**Cecal contents of 129S1/SvImJ mice on high-fat diet with metronidazole versus placebo**

129S1/SvImJ mice received metronidazole (1 g/L) or placebo in drinking water from 6 weeks of age and were fed a 60%-fat diet from 7 to 11 weeks. Cecal contents were collected after a two-hour fast and analysed by hydrophilic interaction LC-MS in negative ion mode. Metronidazole kills mainly anaerobic bacteria, which make up most of the cecal microbiota.

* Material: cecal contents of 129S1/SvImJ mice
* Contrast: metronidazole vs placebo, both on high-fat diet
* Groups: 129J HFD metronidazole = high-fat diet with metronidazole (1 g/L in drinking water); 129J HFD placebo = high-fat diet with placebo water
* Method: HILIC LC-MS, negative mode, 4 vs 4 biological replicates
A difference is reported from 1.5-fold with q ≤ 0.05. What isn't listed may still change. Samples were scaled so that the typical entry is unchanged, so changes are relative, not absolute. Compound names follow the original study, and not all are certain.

Of 54 compounds compared, 8 were higher and 13 lower in “129J HFD metronidazole” than in “129J HFD placebo”.

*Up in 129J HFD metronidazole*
{"compound": "3-Hydroxybutyric acid", "fold_change": "16x"}
{"compound": "Uric acid", "fold_change": "12x"}
{"compound": "Indoxyl sulfate", "fold_change": "7.7x"}
{"compound": "Isocitric acid", "fold_change": "6.6x"}
{"compound": "Glucuronic acid", "fold_change": "4.8x"}
{"compound": "Lactic acid", "fold_change": "3.3x"}
{"compound": "Sorbitol", "fold_change": "2.3x"}
{"compound": "Adenine", "fold_change": "2x"}

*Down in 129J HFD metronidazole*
{"name": "3-Hydroxybenzoic acid", "fold_change": "29x"}
{"name": "Hexose", "fold_change": "11x"}
{"name": "2-Hydroxyglutaric acid", "fold_change": "6x"}
{"name": "Cytidine", "fold_change": "5.7x"}
{"name": "Cholic acid", "fold_change": "3.9x"}
{"name": "Hypoxanthine", "fold_change": "3.3x"}
{"name": "Inosine", "fold_change": "2.4x"}
{"name": "Uracil", "fold_change": "2.1x"}
{"name": "Pantothenic acid", "fold_change": "1.8x"}
{"name": "Thymine", "fold_change": "1.7x"}

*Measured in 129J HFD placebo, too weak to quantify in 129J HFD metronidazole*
{"compound": "Chenodeoxycholic acid", "replicates_detected": "4/4"}
{"compound": "2-Oxoglutaric acid", "replicates_detected": "4/4"}
{"compound": "4-Hydroxyphenylpyruvic acid", "replicates_detected": "4/4"}

Unconjugated bile acids fall: chenodeoxycholic acid is not detected with metronidazole and cholic acid drops about 4-fold. This fits a loss of the gut bacteria that remove taurine from bile acids. 3-Hydroxybutyric acid, uric acid and indoxyl sulfate are among the largest increases.